## sra2 – Small GTP-binding protein, Glycine max

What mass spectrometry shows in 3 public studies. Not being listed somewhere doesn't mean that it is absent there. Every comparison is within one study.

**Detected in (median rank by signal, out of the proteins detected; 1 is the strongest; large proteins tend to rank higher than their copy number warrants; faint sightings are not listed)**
- root — rank 2200 of 5500 (1 study)
- leaf — rank 3200 of 7200 (1 study)
- alternative protein food — rank 2500 of 4300 (1 study)